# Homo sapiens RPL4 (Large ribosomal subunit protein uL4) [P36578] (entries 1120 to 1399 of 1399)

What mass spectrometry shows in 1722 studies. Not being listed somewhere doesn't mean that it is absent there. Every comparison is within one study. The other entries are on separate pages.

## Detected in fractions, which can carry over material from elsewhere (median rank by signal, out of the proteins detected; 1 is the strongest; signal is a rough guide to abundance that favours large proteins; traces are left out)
H1299 cells, extracellular vesicles; #120 of 640 (1 study)
pancreatic cancer cells, culture medium; #170 of 1300 (1 study)
HIPEC cells, extracellular vesicles (Homo sapiens with Human betaherpesvirus 5); #220 of 2300 (1 study)
gastric mucus, mucus; #150 of 970 (1 study)
AGS cells, extracellular vesicles (Homo sapiens with Helicobacter pylori); #190 of 1600 (1 study)
HIPEC cells, extracellular vesicles; #230 of 2200 (1 study)
SupT1 cells, virions (Homo sapiens with Human immunodeficiency virus 1); #94 of 370 (1 study)
cingulate gyrus, sarkosyl-insoluble fraction; #160 of 1100 (1 study)
HL-60 cells, SMA-resistant membranes; #180 of 1400 (1 study)
activated naive B cells, cytoplasm; #120 of 560 (1 study)
substantia nigra pars compacta, neuromelanin granules; #170 of 1200 (1 study)
skin, soluble ECM extract; #130 of 700 (1 study)
YTS-1 cells, extracellular vesicles; #100 of 410 (1 study)
lung, insoluble fraction; #190 of 1400 (1 study)
SH-SY5Y cells, extracellular neuromelanin-like granules; #220 of 1900 (1 study)
K562 cells, mitochondria; #290 of 3100 (1 study)
spinal cord, synaptoneurosomes; #400 of 5500 (1 study)
induced pluripotent stem cells, mitochondria-enriched membranes; #330 of 3300 (1 study)
pancreatic stellate cells, culture medium; #270 of 2100 (1 study)
angular gyrus, sarkosyl-insoluble fraction; #510 of 7500 (1 study)
CD4+ T cells, extracellular vesicles; #190 of 1000 (1 study)
REH cells, nucleus; #220 of 1400 (1 study)
HBEC34-KT cells, culture medium; #420 of 5000 (1 study)
substantia nigra, neuromelanin granules; #250 of 1800 (1 study)
circulating angiogenic cells, culture medium; #200 of 1100 (1 study)
HD-MB03 cells, nucleus; #280 of 2200 (1 study)
glomerulus, extracellular matrix-enriched fraction; #200 of 1100 (1 study)
fibroblasts, mitochondria; #300 of 2300 (1 study)
fibroblasts, mitochondria-enriched membranes; #350 of 3100 (1 study)
UM-UC-3 cells, extracellular matrix; #160 of 650 (1 study)
HPDE6-C7 cells, cell-derived extracellular matrix; #150 of 570 (1 study)
iPSC-derived astrocytes, extracellular vesicles; #390 of 3600 (1 study)
regulatory T cells, extracellular vesicles; #190 of 840 (1 study)
OMM2.5 cells, extracellular vesicles; #260 of 1600 (1 study)
bronchial epithelial cells, mucus; #410 of 4000 (1 study)
Jurkat cells, nucleus; #280 of 1900 (1 study)
CD138+ myeloma plasma cells, cell surface; #150 of 510 (1 study)
Caco-2 cells, culture medium; #290 of 2000 (1 study)
prefrontal cortex, small extracellular vesicles; #150 of 510 (1 study)
trophectoderm stem cells, cell surface; #210 of 1000 (1 study)
MCF10A cells, extracellular vesicles; #240 of 1300 (2 studies, 120 to 360)
frontal cortex, sarkosyl-insoluble fraction; #320 of 2100 (1 study)
placenta, extracellular matrix; #230 of 1100 (1 study)
T24 cells, extracellular matrix; #210 of 880 (1 study)
angular gyrus, Sarkosyl-soluble fraction; #450 of 4000 (1 study)
kidney tubulointerstitium, extracellular matrix-enriched fraction; #280 of 1500 (1 study)
cardiac progenitor cells, extracellular vesicles; #220 of 960 (2 studies, 180 to 260)
fetal cortex cerebroids, cellular CHAPS-soluble fraction; #380 of 2700 (1 study)
brain microvessels, microvessels; #290 of 1600 (1 study)
nasal epithelial cells, mucus; #460 of 4000 (1 study)
pancreatic stellate cells, cell surface; #310 of 1800 (1 study)
monocyte-derived macrophages, culture medium; #230 of 930 (1 study)
MDA-MB-231 cells, culture medium; #400 of 2800 (2 studies, 180 to 620)
H69AR cells, membranes; #220 of 830 (1 study)
dermal fibroblasts, extracellular matrix; #280 of 1400 (1 study)
Expi293F cells, extracellular vesicles; #410 of 2900 (1 study)
ascites, extracellular vesicles; #370 of 2400 (2 studies, 190 to 560)
HEK293T cells, lysosomes; #410 of 2700 (1 study)
fibroblasts, cytosol; #620 of 6100 (1 study)
pancreatic cancer cell lines, cell surface; #490 of 3600 (1 study)
K562 cells, NP-40-soluble fraction; #600 of 5400 (1 study)
brain microvascular endothelial cells, extracellular vesicles; #390 of 2200 (2 studies, 72 to 700)
pancreatic ductal adenocarcinoma cells, secretome; #470 of 3100 (1 study)
SHEP21N cells, membranes; #490 of 3200 (1 study)
fibroblasts, cytosol (Homo sapiens with Murine respirovirus); #670 of 5900 (1 study)
apoptotic bodies, extracellular vesicles; #410 of 2200 (1 study)
cancer-associated myofibroblasts, culture medium; #280 of 1000 (1 study)
HEK293T cells, mitochondria; #460 of 2800 (3 studies, 390 to 480)
skin, amyloid fibril extract; #380 of 1900 (1 study)
HepG2 cells, mitochondria; #380 of 1700 (1 study)
PC-3 cells, extracellular vesicles; #600 of 3600 (1 study)
Ewing sarcoma xenograft tumors, plasma membrane (Homo sapiens with Mus musculus); #430 of 1800 (1 study)
cerebral organoids, extracellular vesicles; #360 of 1300 (1 study)
iPSC-derived motor neurons, synaptosomes; #590 of 3300 (1 study)
SUIT-2 cells, culture medium; #440 of 1900 (1 study)
cerebral cortex, synaptoneurosomes; #760 of 5400 (1 study)
NCI-H2081 cells, culture medium; #390 of 1400 (1 study)
HCC4018 cells, culture medium; #400 of 1500 (1 study)
MIA PaCa-2 cells, cell surface; #390 of 1300 (1 study)
HEK293T cells, culture medium; #420 of 1600 (1 study)
MDA-MB-231 cells, membranes; #710 of 4300 (1 study)
LNCaP cells, extracellular vesicles; #680 of 3800 (1 study)
retina, lysis buffer extract; #760 of 4400 (1 study)
blood plasma, extracellular vesicles; #490 of 1700 (2 studies, 260 to 710)
3D bone model, culture medium; #570 of 2300 (1 study)
PANC-1 cells, extracellular vesicles; #620 of 2500 (1 study)
umbilical vein endothelial cells, mitochondria; #660 of 2900 (1 study)
cerebral cortex, sarkosyl-insoluble fraction; #540 of 1800 (1 study)
breast adipose tissue, extracellular vesicles; #600 of 2300 (1 study)
DOK cells, migrasomes; #610 of 2300 (1 study)
MIA PaCa-2 cells, culture medium; #660 of 2600 (2 studies, 630 to 690)
P493-6 cells, membranes; #710 of 2700 (1 study)
iPSC-derived astrocytes, culture medium; #780 of 3100 (1 study)
plasma cells, cell surface; #860 of 3500 (1 study)
colorectal cancer organoids, culture medium; #900 of 3700 (1 study)
amniotic fluid, extracellular vesicles; #950 of 4100 (2 studies, 910 to 1000)
SW480 cells, culture medium; #1200 of 5100 (1 study)

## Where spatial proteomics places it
ribosome; Flp-In 293 cells, U2OS cells, SGBS adipocytes, THP-1 cells, iNeurons, CFBE41o- cells

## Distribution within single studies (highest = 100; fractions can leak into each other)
hepatocytes 100, hepatic stellate cells 89, liver sinusoidal endothelial cells 83, Kupffer cells 38
BEL-1 cells cell surface 100, RS4;11 cells cell surface 79, KOPN-8 cells cell surface 77, EBV B lymphoblastoid cells cell surface 60, down to SUP-B15 cells cell surface 35
SIG-M5 cells 100, HEL92.1.7 cells 87, OCI-AML5 cells 87, OCI-AML2 cells 86, down to MM1 cells 44
SU.86.86 cells 100, KYSE-270 cells 97, COR-L24 cells 63, TT cells 44
striatum 100, medial ganglionic eminence 95, lateral ganglionic eminence 85, cerebral cortex 67, down to spinal cord 42
fractions of trophectoderm stem cells: nanovesicles 100, whole 58, extracellular vesicles 42
SW1990 cells 100, Panc 10.05 cells 70, MIA PaCa-2 cells 66, AsPC-1 cells 55, down to HPAC cells 45
PLC/PRF/5 cells 100, Huh-6 cells 97, HepG2 cells 93, HLF cells 92, down to SNU-387 cells 50
pancreatic stellate cells 100, PANC-1 cells 22, PANC-1 and stellate cell co-culture 21
pancreatic stellate cells 100, PANC-1 cells 33, PANC-1 and stellate cell co-culture 29
bone marrow reticulocytes 100, reticulocytes 1
fractions of HEK293T cells: microsomes 100, whole 23, REEP5-positive ER membrane vesicles 22
fractions of HEK293T cells: microsomes 100, SEC61b-positive ER membrane vesicles 26, whole 15
fractions of MDA-MB-231 cells: small extracellular vesicles 100, blebbisomes 61, motile vesicles 37, large extracellular vesicles 36

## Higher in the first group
PeS-9 (4 µM, 48 h) vs DMSO vehicle, in human 22Rv1 prostate cancer cells: 1.8-fold (n=3)
adipogenic differentiation (14 days) vs undifferentiated, in human bone marrow-derived mesenchymal stromal cells expanded in culture: 2.2-fold (n=5)
bone marrow (immature) reticulocytes vs circulating reticulocytes, in human bone marrow reticulocytes vs human circulating reticulocytes isolated from peripheral blood: 84-fold (n=4)
96 h after BCR stimulation vs before stimulation, in primary chronic lymphocytic leukemia B cells from peripheral blood of patients, cultured ex vivo: quantified only in 96 h (n=6)
STM METTL3 inhibitor vs DMSO, in secreted proteins in conditioned medium of cultured human cells: 1.4-fold (n=4)
AIFM1 knockout vs wild type, in AIFM1 complex size-exclusion fractions (100-200 kDa) of lysates from human HEK293T cells: quantified only in AIFM1 KO (n=4)
HNF4A DNA-binding domain deletion vs wild type, at day 16, in immature hepatocytes (day 16 of differentiation) derived from human embryonic stem cells: 2.1-fold (n=4)
25 µM mitragynine (24 h) vs DMSO vehicle, in human HT-29 colorectal adenocarcinoma cells: 1.6-fold (n=5)
50 µM mitragynine (24 h) vs DMSO vehicle, in human HT-29 colorectal adenocarcinoma cells: 2.1-fold (n=5)
iPSC 201B7 vs parental dermal fibroblasts, in human induced pluripotent stem cells 201B7 vs human dermal fibroblasts HDF1388 in culture: 1.8-fold (n=3)
aneurysm tissue without thrombus vs control aorta, in infrarenal abdominal aorta tissue from human adults: 1.5-fold (n=5)
JC polyomavirus infection (day 14) vs mock infection, in small extracellular vesicles from the supernatant of human iPSC-derived astrocytes: 2.4-fold (n=4)
JC polyomavirus infection (day 21) vs mock infection, in small extracellular vesicles from the supernatant of human iPSC-derived astrocytes: 2.6-fold (n=4)
JC polyomavirus infection (day 28) vs mock infection, in small extracellular vesicles from the supernatant of human iPSC-derived astrocytes: 2.6-fold (n=4)
TNFα and IL-1β stimulation (14 days) vs unstimulated, in small extracellular vesicles from the supernatant of human iPSC-derived astrocytes: 1.8-fold (n=5)
heat shock (2 h recovery) vs mock shock, in NP-40-soluble proteins of human K562 cells: 1.4-fold (n=3)
polyomavirus BK nephropathy vs stable graft function control, in formalin-fixed paraffin-embedded kidney transplant biopsies from patients: 3-fold (n=5, technical repeats)
diabetic kidney disease vs non-diseased kidney, in formalin-fixed paraffin-embedded kidney explant tissue from humans: 1.5-fold (n=5)
severe alcohol-related hepatitis vs healthy liver, in RIPA-insoluble protein fraction of human liver tissue: 5.8-fold (n=11)
severe alcohol-related hepatitis vs alcohol-related cirrhosis, in RIPA-insoluble protein fraction of human liver tissue: 2.4-fold (n=11)
Plasmax vs DMEM culture medium, in human MDA-MB-231BR breast cancer cells: quantified only in Plasmax (n=3)
cisplatin-induced drug-resistant cells vs parental, in single human PC3 prostate cancer cells: 2.2-fold (n=72)
48 h after enzymatic dissociation vs undissociated monolayer, in human induced pluripotent stem cell-derived retinal pigment epithelium monolayers: 1.6-fold (n=3)
lesional vs normally looking skin of psoriasis patients, in skin biopsies of human volunteers and psoriasis patients: 1.8-fold (n=5)
type B3 thymoma vs type A thymoma, in human thymus tissue: 2.6-fold (n=5)

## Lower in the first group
term vs second trimester gestation, in extracellular vesicles isolated from human amniotic fluid: 1.9-fold (n=6)
24 h after induction vs uninduced, both DMSO vehicle, in chromatin fraction of human BLaER1 cells: 1.7-fold (n=3)
prototypic OROV BeAn infection vs mock, in brain organoids derived from human induced pluripotent stem cells: 2.8-fold (n=3)
novel reassortant OROV infection vs mock, in brain organoids derived from human induced pluripotent stem cells: 2.5-fold (n=3)
TWS119 (7 µmol/L) vs DMSO, in chronically stimulated human primary CD8+ T cells expanded in culture: 5.6-fold (n=3)
day 25 vs day 0 of differentiation, in human cerebral organoids derived from stem cells: 1.4-fold (n=4)
day 43 vs day 0 of differentiation, in human cerebral organoids derived from stem cells: 1.6-fold (n=4)
day 70 vs day 0 of differentiation, in human cerebral organoids derived from stem cells: 1.9-fold (n=4)
day 120 vs day 0 of differentiation, in human cerebral organoids derived from stem cells: 1.9-fold (n=4)
L37AY40A mutant anastellin (30 µM, 24 h) vs untreated, in conditioned basal media from primary human coronary artery smooth muscle cells: 1.8-fold (n=3)
cortical organoids (IDMA medium) vs undifferentiated iPSCs, in 10-week cortical organoids differentiated from human induced pluripotent stem cells vs human induced pluripotent stem cells (UCLiOO017-A-1 line): 2.9-fold (n=3)
cortical organoids (BrainPhys medium) vs undifferentiated iPSCs, in 10-week cortical organoids differentiated from human induced pluripotent stem cells vs human induced pluripotent stem cells (UCLiOO017-A-1 line): 2.7-fold (n=3)
FBL knockdown vs scrambled control, 96 h, in cultured human cells: 1.4-fold (n=3)
14 days of differentiation (PBS) vs undifferentiated, in human neural stem cells differentiated in culture for 14 days vs human neural stem cells in culture: 2-fold (n=3)
30 days of differentiation vs undifferentiated stem cells, in human neocortex-derived neuroepithelial stem cell cultures: 1.8-fold (n=3)
60 days of differentiation vs undifferentiated stem cells, in human neocortex-derived neuroepithelial stem cell cultures: 2-fold (n=3)
90 days of differentiation vs undifferentiated stem cells, in human neocortex-derived neuroepithelial stem cell cultures: 2.5-fold (n=3)
120 days of differentiation vs undifferentiated stem cells, in human neocortex-derived neuroepithelial stem cell cultures: 1.5-fold (n=2)
embryoid body differentiation vs undifferentiated stem cells, in embryoid bodies differentiated from human H9 embryonic stem cells vs human H9 embryonic stem cells: 1.3-fold (n=3)
embryoid body differentiation vs undifferentiated stem cells, in embryoid bodies differentiated from human HS980 embryonic stem cells vs human HS980 embryonic stem cells: 1.4-fold (n=3)
neoplastic parenchyma vs histologically healthy acinar parenchyma, in microdissected parenchymal regions of pancreas from pancreatic ductal adenocarcinoma patients: 2.4-fold (n=9)
IL-1β vs vehicle control, in culture medium of human HaCaT keratinocytes: 1.8-fold (n=5)
chronic heat stress 39 °C for 4 days vs 37 °C, Hsp90α knockout, in human HEK293T cells: 1.5-fold (n=3)
LYSET knockout vs wild type, in lysosomes purified from human HEK293T cells: 1.6-fold (n=3)
day 12 of hepatogenic differentiation vs day 0 undifferentiated, in human induced pluripotent stem cells undergoing hepatogenic differentiation: 2.4-fold (n=4)
day 12 of HC3X differentiation vs day 0 undifferentiated, in human induced pluripotent stem cells undergoing hepatogenic differentiation: 2.5-fold (n=4)
day 20 of HC3X differentiation vs day 0 undifferentiated, in human induced pluripotent stem cells undergoing hepatogenic differentiation: 2.6-fold (n=4)
ionizing radiation-induced senescence vs proliferating cells, in human hTERT RPE-1 retinal pigment epithelial cells: 1.7-fold (n=4)
SARS-CoV infection (24 h) vs mock, in human Huh7 hepatoma cells: 2-fold (n=3)
SARS-CoV infection (48 h) vs mock, in human Huh7 hepatoma cells: 2.1-fold (n=3)
poliovirus (3 h) vs mock, in polysomes isolated from human Huh7 cells: 1.6-fold (n=3)
poliovirus (4 h) vs mock, in polysomes isolated from human Huh7 cells: 1.5-fold (n=3)
day 7 vs day 0 of differentiation, in human imBMEP-A immortalized bone marrow erythroid progenitor cells: 1.9-fold (n=8)
induced hepatocytes vs iPSCs, both control, in induced hepatocytes differentiated from human iPSCs in culture vs human induced pluripotent stem cells: 1.6-fold (n=5)
day 2 vs day 0 of neuronal differentiation, in H9 human embryonic stem cells differentiating into induced neurons by NGN2 induction: 1.4-fold (n=2)
day 4 vs day 0 of neuronal differentiation, in H9 human embryonic stem cells differentiating into induced neurons by NGN2 induction: 1.7-fold (n=2)
day 6 vs day 0 of neuronal differentiation, in H9 human embryonic stem cells differentiating into induced neurons by NGN2 induction: 1.9-fold (n=2)
day 8 vs day 0 of neuronal differentiation, in H9 human embryonic stem cells differentiating into induced neurons by NGN2 induction: 2-fold (n=2); this study has 2 more such comparisons
9 days of differentiation vs undifferentiated iPSCs, in human iPSC-derived NGN2-induced glial-free excitatory neurons (igNeurons) differentiated from iPSCs: 3.1-fold (n=3)
day 40 neurons vs undifferentiated iPSCs, in human iPSC-derived NGN2-induced glial-free excitatory neurons (igNeurons) differentiated from iPSCs: 5.3-fold (n=3)
day 7 of neuronal induction vs undifferentiated iPSCs, in human iPSC-derived cells carrying doxycycline-inducible NGN2, cultured feeder-free: 2-fold (n=3)
day 14 of neuronal induction vs undifferentiated iPSCs, in human iPSC-derived cells carrying doxycycline-inducible NGN2, cultured feeder-free: 2-fold (n=3)
day 60 vs day 5 of maturation, wild type, in human iPSC-derived cardiomyocytes: 1.9-fold (n=3)
day 60 vs day 5 of maturation, cTnC D65A mutant, in human iPSC-derived cardiomyocytes: 2.5-fold (n=3)
day 17 of differentiation vs day 0, in human induced pluripotent stem cells differentiated into keratinocytes in culture: 1.8-fold (n=5)
day 7 of neuronal differentiation vs undifferentiated iPSCs, in human KOLF2.1J iPSCs differentiated into neurons in culture: 3.2-fold (n=5)
day 10 of neuronal differentiation vs undifferentiated iPSCs, in human KOLF2.1J iPSCs differentiated into neurons in culture: 3.7-fold (n=5)
day 14 of neuronal differentiation vs undifferentiated iPSCs, in human KOLF2.1J iPSCs differentiated into neurons in culture: 4.1-fold (n=5)
day 21 of neuronal differentiation vs undifferentiated iPSCs, in human KOLF2.1J iPSCs differentiated into neurons in culture: 3.7-fold (n=5)
day 28 of neuronal differentiation vs undifferentiated iPSCs, in human KOLF2.1J iPSCs differentiated into neurons in culture: 3.7-fold (n=5)
day 7 of differentiation vs day 0 iPSCs, in human Ff-I01 iPSCs differentiated into hepatocyte-like cells in 2D culture: 2.2-fold (n=3)
day 9 of differentiation vs day 0 iPSCs, in human Ff-I01 iPSCs differentiated into hepatocyte-like cells in 2D culture: 1.7-fold (n=3)
day 11 of differentiation vs day 0 iPSCs, in human Ff-I01 iPSCs differentiated into hepatocyte-like cells in 2D culture: 1.5-fold (n=3)
day 13 of differentiation vs day 0 iPSCs, in human Ff-I01 iPSCs differentiated into hepatocyte-like cells in 2D culture: 1.7-fold (n=3); this study has 2 more such comparisons
apical-out suspension culture vs Matrigel culture, both in differentiation medium for 6 days, in human jejunal enteroids derived from adult stem cells: 1.7-fold (n=4)
differentiation day 1 (24 h) vs proliferating myoblasts (day -1), in immortalized human KM155C25 skeletal muscle satellite cells: 1.5-fold (n=3)
differentiation day 2 (48 h) vs proliferating myoblasts (day -1), in immortalized human KM155C25 skeletal muscle satellite cells: 1.4-fold (n=3)
differentiation day 3 (72 h) vs proliferating myoblasts (day -1), in immortalized human KM155C25 skeletal muscle satellite cells: 2-fold (n=3)
differentiation day 4 (96 h) vs proliferating myoblasts (day -1), in immortalized human KM155C25 skeletal muscle satellite cells: 2.3-fold (n=3)
day 15 of differentiation vs day 0, wild type, in human LUHMES cells differentiated towards neurons in culture: 2.1-fold (n=3)
palbociclib (7 days) vs DMSO, in serum-containing medium, in human MDA-MB-231 breast cancer cells: 1.6-fold (n=2)
palbociclib (7 days) vs DMSO, in serum-free culture medium of human MDA-MB-231 breast cancer cells: 1.8-fold (n=3)
MDA-MB-231 triple-negative breast cancer cells vs non-tumorigenic MCF-10A cells, in human MDA-MB-231 breast cancer cells vs human MCF-10A breast epithelial cells: 1.6-fold (n=9)
100 nM crenolanib vs DMSO control, in extracellular vesicles secreted by human MOLM-14 acute myeloid leukemia cells: 3.2-fold (n=3)
10 nM crenolanib plus 50 nM HPI-1 vs DMSO control, in extracellular vesicles secreted by human MOLM-14 acute myeloid leukemia cells: 3-fold (n=3)
differentiation time point 10 vs time point 1, in human iPSC-derived patterned motor neurons: 2.6-fold (n=2)
day 21 neural stem cells vs day 0 iPSCs, in 3D neural stem cell spheroids derived from human SBAD2 iPSCs by neural induction vs human SBAD2 induced pluripotent stem cells: 2.4-fold (n=5)
HPV8-E7 wild type vs empty vector, in culture supernatant of human N/TERT keratinocytes grown on fibronectin: quantified only in empty vector (n=6)
acinar cell carcinoma vs normal, in formalin-fixed paraffin-embedded pancreas tissue from people: 1.8-fold (n=9)
pancreatoblastoma vs normal, in formalin-fixed paraffin-embedded pancreas tissue from people: 1.8-fold (n=9)
pancreatic ductal adenocarcinoma vs normal, in formalin-fixed paraffin-embedded pancreas tissue from people: 3.2-fold (n=9)
500 nM brequinar (7 days) vs DMSO, in human PaTu-8902 pancreatic cancer cells: 1.7-fold (n=3)
5 uM brequinar (7 days) vs DMSO, in human PaTu-8902 pancreatic cancer cells: 2.7-fold (n=3)
5 uM brequinar (24 h) vs DMSO, in human PaTu-8988T pancreatic cancer cells: 1.4-fold (n=3)
day 8 vs day 0 of neuronal induction, 2D culture, in human ReNcell neural stem cells differentiated into neurons: 1.5-fold (n=2)
day 18 vs day 0 of neuronal induction, 2D culture, in human ReNcell neural stem cells differentiated into neurons: 1.5-fold (n=2)
day 18 vs day 0 of neuronal induction, 3D culture, in human ReNcell neural stem cells differentiated into neurons: 1.5-fold (n=2)
retinoic acid in 10% FBS for 6 days vs undifferentiated, in human SH-SY5Y neuroblastoma cells: 1.7-fold (n=3)
retinoic acid then retinoic acid plus TPA in 10% FBS for 6 days vs undifferentiated, in human SH-SY5Y neuroblastoma cells: 1.8-fold (n=3)
retinoic acid in 3% FBS for 6 days vs undifferentiated, in human SH-SY5Y neuroblastoma cells: 1.5-fold (n=3)
retinoic acid then retinoic acid plus TPA in 3% FBS for 6 days vs undifferentiated, in human SH-SY5Y neuroblastoma cells: 1.6-fold (n=3)
periprosthetic joint infection vs non-infectious arthroplasty failure, in sonicate fluid from arthroplasty components removed at revision surgery from people: 2.3-fold (n=24)
FB23-2 (8 µM, 24 h) vs DMSO, in patient-derived SU-DIPGXIII diffuse midline glioma cells: 1.6-fold (n=3)
postoperative leakage vs no leakage, day 3 after surgery, in postoperative abdominal drain fluid from patients after pancreatic surgery: 1.6-fold (n=14)
oxaliplatin vs untreated, both with scramble siRNA, in human SW620 colorectal cancer cells: 3.8-fold (n=3)
oxaliplatin vs untreated, both with OGT knockdown, in human SW620 colorectal cancer cells: 2.6-fold (n=3)
TNF plus cycloheximide (24 h) vs before treatment, in culture supernatant of human THP-1 cells: 3.1-fold (n=4)
DON vs untreated, in human U1 promonocytic cells latently infected with HIV-1: 1.4-fold (n=3)
DON plus prostratin vs untreated, in human U1 promonocytic cells latently infected with HIV-1: 1.4-fold (n=3)
DON vs untreated, in human U937 promonocytic cells: 1.6-fold (n=3)
DON plus prostratin vs untreated, in human U937 promonocytic cells: 1.5-fold (n=3)
reconditioning with whole blood vs decellularized, in tissue-engineered human veins: 1.4-fold (n=15)
osteoblastic vs osteolytic prostate cancer bone metastasis, in decalcified lumbar vertebral cancellous bone from human cadavers: 1.6-fold (n=14)
severe obesity vs non-obese controls, in visceral abdominal adipose tissue of adults: 1.5-fold (n=16)
aging vs control, in human WI-38 fibroblast cells: 1.5-fold
miR-141 overexpression vs scrambled control, in human WPMY-1 prostate stromal cells: 1.6-fold (n=3)

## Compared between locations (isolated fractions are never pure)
late vs early endosomes, infected without amphotericin B, in Homo sapiens A549 cells: 1.6-fold lower (n=3)
density fraction 8 vs fraction 1, in extracellular vesicles isolated by density gradient from postmortem brain tissue of individuals with Alzheimer's disease: 3.2-fold higher (n=5)
P1 subpopulation vs unfractionated bulk sEVs, in Homo sapiens cardiac progenitor cells extracellular vesicles: 2.6-fold lower (n=4)
nucleus vs cytosol, resting cells, in Homo sapiens CD4+ T cells: 2-fold lower (n=3)
membrane/organelle fraction vs cytosol, resting cells, in Homo sapiens CD4+ T cells: 2-fold lower (n=3)
nucleus vs cytoplasm in mock-infected cells, in Homo sapiens cultured cells: 2-fold higher (n=4)
exomeres vs extracellular vesicle pellet, 2D culture, in conditioned medium of human DiFi colorectal cancer cells: 14-fold lower (n=3)
supermeres vs extracellular vesicle pellet, 2D culture, in conditioned medium of human DiFi colorectal cancer cells: quantified only in EV pellet 2D (n=3)
exomeres vs extracellular vesicle pellet, 3D culture, in conditioned medium of human DiFi colorectal cancer cells: quantified only in EV pellet 3D (n=3)
supermeres vs extracellular vesicle pellet, 3D culture, in conditioned medium of human DiFi colorectal cancer cells: quantified only in EV pellet 3D (n=3)
foreskin fibroblasts vs HS980 embryonic stem cells, in Homo sapiens: 1.4-fold lower (n=3)
nuclear fraction vs cytoplasmic fraction, in Homo sapiens HEK293F cells: 1.6-fold lower (n=4)
microsomes vs cell lysate, in human HEK293T cells expressing cleavable epitope-tagged REEP5: 4.2-fold higher (n=3)
microsomes vs cell lysate, in human HEK293T cells expressing cleavable epitope-tagged SEC61b: 6.2-fold higher (n=3)
30,000 g pellet vs 10,000 g pellet, in extracellular vesicles from conditioned medium of human Jurkat cells: 1.6-fold lower (n=3)
low-density vs normal-density neutrophils, both from G-CSF-treated donors, in Homo sapiens: 2.9-fold higher (n=6)
low-density vs normal-density neutrophils, both after surgery, in Homo sapiens: 4.5-fold higher (n=4)
MoVes vs small EVs, in extracellular vesicles from human MDA-MB-231 breast cancer cells: 2.6-fold lower (n=3)
islets vs exocrine tissue, non-pregnant, in Homo sapiens: 2.2-fold lower (n=6)
PC3 vs 22RV1 cells, both vehicle controls in full medium, in Homo sapiens: 2.2-fold higher (n=2)
large EVs vs small EVs, both from non-demented controls, in Homo sapiens prefrontal cortex: 32-fold lower (n=3, technical repeats)
spinal cord vs cerebral cortex, in formalin-fixed paraffin-embedded mid-gestation human fetal brain tissue (14-16 gestational weeks): 1.8-fold lower (n=6)
small extracellular vesicles vs cell lysate, in human SW480 colorectal cancer cells: 5.1-fold lower (n=3)
large extracellular vesicles vs cell lysate, in human SW480 colorectal cancer cells: 4.7-fold lower (n=3)
small extracellular vesicles vs cell lysate, in human SW620 colorectal cancer cells: 40-fold lower (n=3)
large extracellular vesicles vs cell lysate, in human SW620 colorectal cancer cells: 5.2-fold lower (n=3)

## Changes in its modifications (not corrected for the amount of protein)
K219 ubiquitination (GlyGly-Lys) (P36578): SARS-CoV-2 infection (24 h) vs mock, in human A549-ACE2 cells: 2.6-fold lower (n=4)
K364 ubiquitylation (GlyGly on lysine) (P36578): atrial fibrillation vs sinus rhythm, in left atrial appendage tissue of patients undergoing cardiac valve surgery: 2.1-fold higher (n=3)
K374 acetylation (P36578): HDAC3 knockout with catalytically inactive HDAC3 vs wild type, in human HAP1 cells: 1.5-fold higher (n=3)
K374 acetylation (P36578): KANSL2 knockout vs wild type, in human JJN3 multiple myeloma cells: 1.6-fold higher (n=4)
K416 acetylation (P36578): KANSL2 knockout vs wild type, in human JJN3 multiple myeloma cells: 1.5-fold higher (n=4)
S233 phosphorylation (P36578): 10% serum (10 min) vs untreated, in human ML-1 cells: 9.8-fold lower (n=4)
S295 phosphorylation (P36578): vvDD-IL2 vaccinia virus infection vs mock, in human PANC-1 pancreatic carcinoma cells: 1.3-fold lower (n=4)
S295 phosphorylation (P36578): okadaic acid vs untreated, in human retinal pigment epithelial cells: 1.4-fold lower (n=3)
S295 phosphorylation (P36578): DYRK1B-SFB overexpression (doxycycline, 36 h) vs DYRK1B control line, in human RPE1 epithelial cells: 1.6-fold higher (n=2)
S295 phosphorylation (P36578): differentiated adipocytes (solvent) vs preadipocytes, in differentiated human SGBS adipocytes at day 12 vs human SGBS preadipocytes: quantified only in preadipocytes (n=4)
S295 phosphorylation (P36578): 4 days vs 0 min of differentiation, in human pluripotent stem cells differentiating into cerebral organoids: 1.8-fold lower (n=4)
S295 phosphorylation (P36578): 8 days vs 0 min of differentiation, in human pluripotent stem cells differentiating into cerebral organoids: 2-fold lower (n=4)
S295 phosphorylation (P36578): MRTX1257 (24 h) vs DMSO, in human SW837 colorectal cancer cells: 1.5-fold lower (n=4)
S295 phosphorylation (P36578): MRTX1257 (72 h) vs DMSO, in human SW837 colorectal cancer cells: 2-fold lower (n=4)
S365 phosphorylation (P36578): HBSS starvation (1 h) vs fed DMEM, in human A549 cells: 1.5-fold lower (n=6)
S365 phosphorylation (P36578): vvDD-IL2 vaccinia virus infection vs mock, in human PANC-1 pancreatic carcinoma cells: 1.8-fold higher (n=4)
S63 phosphorylation (P36578): 10% serum (10 min) vs untreated, in human DLD-1 cells: 12-fold lower (n=4)
T419 phosphorylation (P36578): 30 min anti-IgM stimulation vs unstimulated, both with DMSO solvent, in human BL-2 Burkitt lymphoma cells: 3.6-fold higher (n=2)
Y264 tyrosine phosphorylation (P36578): CSK inhibitor (15 min) vs DMSO, in human HBL1 B-cell lymphoma cells: 1.9-fold lower (n=3)
Y264 tyrosine phosphorylation (P36578): CSK inhibitor (120 min) vs DMSO, in human HBL1 B-cell lymphoma cells: 2.5-fold higher (n=3)
Y264 tyrosine phosphorylation (P36578): CSK inhibitor (120 min) vs DMSO, in human TMD8 B-cell lymphoma cells: 2.1-fold higher (n=3)